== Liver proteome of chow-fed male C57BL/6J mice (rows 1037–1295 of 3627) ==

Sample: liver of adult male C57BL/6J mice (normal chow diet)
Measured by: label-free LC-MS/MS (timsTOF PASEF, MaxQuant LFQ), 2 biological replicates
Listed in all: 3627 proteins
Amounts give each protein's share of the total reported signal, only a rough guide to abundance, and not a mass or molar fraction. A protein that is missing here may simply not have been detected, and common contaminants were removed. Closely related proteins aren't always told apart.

Napa: 110 ppm; Apoa2: 110 ppm; Jup: 110 ppm; Bsg: 110 ppm; Fkbp2: 110 ppm; Mars1: 110 ppm; Caprin1: 110 ppm; Rps13: 110 ppm; Apoh: 110 ppm; Atl3: 100 ppm; Pmpca: 100 ppm; Nfs1: 100 ppm; Nsfl1c: 100 ppm; Ndufa2: 100 ppm; Eefsec: 100 ppm; Kars1: 100 ppm; Pycr3: 100 ppm; Trim28: 100 ppm; Pfkl: 100 ppm; Pmm2: 100 ppm; Fahd1: 100 ppm; Dpysl2: 100 ppm.
Pdlim1: 100 ppm; Srp68: 100 ppm; Rmdn2: 100 ppm; Cpne3: 100 ppm; Prodh2: 100 ppm; Dnm2: 100 ppm; Cttn: 100 ppm; Pdhx: 100 ppm; Rhoa: 100 ppm; Cgn: 100 ppm; Sfxn2: 100 ppm; Dhfr: 100 ppm; Nudt19: 100 ppm; Hnrnpab: 100 ppm; Hykk: 100 ppm; Mrc1: 100 ppm; Asah1: 100 ppm; Scpep1: 100 ppm; Ighm: 99 ppm; Aspg: 99 ppm; Eif4a2: 99 ppm; Gnpnat1: 99 ppm.
Gnb1: 98 ppm; Rbp4: 98 ppm; Npepl1: 98 ppm; Serpina1e: 98 ppm; Hdhd3: 98 ppm; Erh: 98 ppm; Gss: 98 ppm; Eloc: 98 ppm; Gmps: 98 ppm; Ubxn1: 98 ppm; Rmdn1: 98 ppm; Rps28: 98 ppm; Epb41: 97 ppm; Psmd5: 97 ppm; Mtpn: 97 ppm; Blmh: 97 ppm; Ces1e: 97 ppm; Hebp1: 97 ppm; Relch: 97 ppm, seen in 1 of 2; Cops4: 97 ppm; Ubr4: 97 ppm; Septin2: 96 ppm.
Rpl36a: 96 ppm; Npepps: 96 ppm; Rab11b/Rab11a: 96 ppm; Septin9: 96 ppm; Urad: 96 ppm; Pacsin3: 96 ppm; Ppp2ca: 96 ppm; Cope: 96 ppm; Ebp: 95 ppm; Rpl19: 95 ppm; Plaa: 95 ppm; Glrx3: 95 ppm; Vapb: 95 ppm; Usp14: 95 ppm; Stoml2: 95 ppm; Ociad1: 95 ppm; Uchl3/Uchl4: 94 ppm; Lima1: 94 ppm; Tnrc18: 94 ppm; Ddx18: 94 ppm, seen in 1 of 2; Psmb3: 94 ppm; Psmd7: 94 ppm.
Septin7: 94 ppm; Ubqln1: 94 ppm; Pcyox1: 93 ppm; Nop56: 93 ppm; Picalm: 93 ppm; Snrnp200: 93 ppm; Naxd: 93 ppm; Erc1: 93 ppm; Cyp4f14: 93 ppm; Otub1: 93 ppm; Pctp: 93 ppm; Psap: 93 ppm; Flywch2: 92 ppm; Cyp4v2: 92 ppm; Mia2: 92 ppm; Mtco1: 92 ppm; Atp5mk: 92 ppm; Cpq: 92 ppm; Arf6: 92 ppm; Snx5: 92 ppm; Cbx3: 91 ppm; Gsn: 91 ppm.
Atp6v1a: 91 ppm; Sntb1: 91 ppm; Plin2: 90 ppm; Gspt1: 89 ppm; Rbmxl1/Rbmx: 89 ppm; Snrpd2: 89 ppm; Gfer: 88 ppm; Psmd9: 88 ppm; Ctsc: 88 ppm; Dnajc3: 88 ppm; Vps29: 88 ppm; L2hgdh: 88 ppm; Thrsp: 88 ppm; Idi1: 88 ppm; Clint1: 88 ppm; Rad23b: 87 ppm; Gpx4: 87 ppm; Dnm1l: 87 ppm; Fermt2: 87 ppm; Ruvbl2: 87 ppm; Gcsh: 87 ppm; Pdlim5: 86 ppm.
Nt5c: 86 ppm; C4b: 86 ppm; Cyp8b1: 86 ppm; Idh3g: 86 ppm; Glrx: 86 ppm; Macrod1: 86 ppm; Dhx15: 86 ppm; Psmd14: 86 ppm; Mri1: 86 ppm; Ppt1: 85 ppm; Rpl35: 85 ppm; Gda: 85 ppm; Tfr2: 85 ppm; Arpc3: 85 ppm; Hacd3: 85 ppm; Hnrnpa1: 85 ppm; Plin3: 85 ppm; Elob: 84 ppm; Pmpcb: 84 ppm; Txn2: 84 ppm; Gstm7: 84 ppm; Rpl35a: 84 ppm.
Dad1: 83 ppm; Pacsin2: 83 ppm; P01878 (Ig alpha chain C region): 83 ppm; Dazap1: 83 ppm; Man2b1: 82 ppm; Usp9x: 82 ppm; Pfkfb1: 82 ppm; Tardbp: 82 ppm; Ppm1a: 82 ppm; Dhrs11: 82 ppm; Eif3e: 82 ppm; Cfl2: 82 ppm; Ddx21: 82 ppm; Ido2: 81 ppm; Cyp4a10: 81 ppm; Scly: 81 ppm; Elavl1: 81 ppm; Timm50: 81 ppm; Ttn: 81 ppm; Tpr: 80 ppm; Lman2: 80 ppm; Cers2: 80 ppm.
Cars1: 80 ppm; Itpa: 80 ppm; Emc1: 80 ppm; Tjp1: 80 ppm; Pgm3: 80 ppm; Sf3b3: 80 ppm; Cse1l: 79 ppm; Acot13: 79 ppm; Pafah1b1: 79 ppm; Ptgr2: 79 ppm; Coro1c: 79 ppm; Gfus: 78 ppm; Tagln2: 78 ppm; Crat: 78 ppm; Srsf7: 78 ppm; Cltb: 78 ppm; Hnrnpll: 78 ppm; Hrg: 78 ppm; Dpp7: 78 ppm; Prpf19: 78 ppm; Prpsap1: 78 ppm; Dera: 78 ppm.
Mtx1: 78 ppm; Bcl2l13: 78 ppm; Nop58: 78 ppm; Capn2: 77 ppm; Stat3: 77 ppm; Mgll: 77 ppm; Ywhah: 77 ppm; Rps15a: 77 ppm; Slc25a12: 77 ppm; Sgta: 77 ppm; F2: 77 ppm; Selenoo: 77 ppm; Uqcrq: 77 ppm; Rbpms: 77 ppm; Lonp2: 77 ppm; Coro7: 76 ppm; Sult1b1: 76 ppm; Msn: 76 ppm; Endog: 76 ppm; Samhd1: 75 ppm; Poldip2: 75 ppm; Acp1: 75 ppm.
Impa1: 75 ppm; Kif5b: 75 ppm; Pdxdc1: 75 ppm; Ndufb6: 75 ppm; Tmem30a: 75 ppm; Erp29: 75 ppm; Scrn3: 74 ppm; Nap1l4: 74 ppm; Akr1e2: 74 ppm; Iyd: 74 ppm; Nudc: 74 ppm; Ndufb8: 74 ppm; Ndufs5: 74 ppm; Copz1: 74 ppm; Chchd2: 74 ppm; Capza1: 74 ppm; Eif3m: 74 ppm; Eif3g: 73 ppm; Odad2: 73 ppm; Cryl1: 73 ppm; Tpd52l2: 73 ppm; Prkar2a: 73 ppm.
Map4: 73 ppm; Pitpnb: 73 ppm; Snrpd3: 73 ppm; Col14a1: 73 ppm; Hnrnpul2: 73 ppm; Srprb: 72 ppm; Btf3l4: 72 ppm; Itih2: 72 ppm; Rap1a: 72 ppm; Abcc3: 72 ppm; Snu13: 72 ppm; Sorbs1: 72 ppm; Ddx6: 72 ppm; Tmem259: 71 ppm, seen in 1 of 2; Vta1: 71 ppm; Rdh11: 71 ppm; Ssb: 71 ppm.